**DBI, Acyl-CoA-binding protein in Bos taurus [P07107]**

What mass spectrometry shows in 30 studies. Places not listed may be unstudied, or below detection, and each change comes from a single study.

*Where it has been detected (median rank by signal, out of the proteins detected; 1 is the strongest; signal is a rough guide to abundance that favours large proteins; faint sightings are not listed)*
rumen wall; no. 22 of 560 (1 study)
liver; no. 44 of 720 (1 study)
vitreous humor; no. 62 of 1200 (1 study)
testis; no. 160 of 4400 (1 study)
anterior pituitary; no. 170 of 3800 (1 study)
foodcrust; no. 53 of 230 (1 study)
corpus luteum; no. 190 of 1700 (1 study)
cerebral cortex; no. 160 of 1200 (1 study)
cumulus cells; no. 220 of 2100 (1 study)
endometrial epithelial cells; no. 240 of 1700 (1 study)
skeletal muscle; no. 150 of 580 (2 studies, 93 to 200)
arcuate nucleus; no. 410 of 4300 (1 study)
granulosa cells; no. 420 of 4100 (1 study)
kidney; no. 700 of 5200 (1 study)
sperm; no. 450 of 1700 (3 studies, 310 to 570)
rumen epithelium; no. 660 of 3000 (1 study)
milk; no. 260 of 400 (1 study)
blastocyst; no. 630 of 2300 (1 study)
submandibular gland; no. 870 of 3100 (1 study)
soft palate epithelial cells (Bos taurus with Foot-and-mouth disease virus); no. 930 of 2400 (1 study)
MDBK cells; no. 1100 of 3100 (1 study)
MDBK cells (Bos taurus with Caprine alphaherpesvirus 1); no. 1100 of 3100 (1 study)

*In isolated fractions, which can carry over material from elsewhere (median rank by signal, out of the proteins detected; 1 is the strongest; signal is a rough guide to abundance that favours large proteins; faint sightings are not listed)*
uterine fluid, extracellular vesicles; no. 98 of 2100 (1 study)
seminal plasma, extracellular vesicles; no. 120 of 1800 (1 study)
milk, extracellular vesicles; no. 79 of 500 (1 study)
lens cortex, soluble fraction; no. 97 of 710 (1 study)
liver, membranes; no. 180 of 1000 (1 study)
rod outer segments, membranes; no. 750 of 2900 (1 study)

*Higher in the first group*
culture medium of knee articular cartilage explants from 1-2-week-old calves; dexamethasone vs untreated: 1.9-fold (n=3)
corpus luteum of German Fleckvieh dairy cows; estrous cycle day 8-12 vs day 5-7: 1.6-fold (n=8)

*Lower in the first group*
culture medium of knee articular cartilage explants from 1-2-week-old calves; mechanical injury vs uninjured: 2.6-fold (n=3)
corpus luteum of German Fleckvieh dairy cows; pregnancy month >7 vs month 1-2: 1.6-fold (n=8)
small extracellular vesicles isolated by ultracentrifugation from foetal bovine serum; heat inactivation after EV depletion vs no heat inactivation: 3.1-fold (n=3)
small extracellular vesicles isolated by ultracentrifugation from foetal bovine serum; heat inactivation after EV depletion vs heat inactivation before EV depletion: 5-fold (n=3)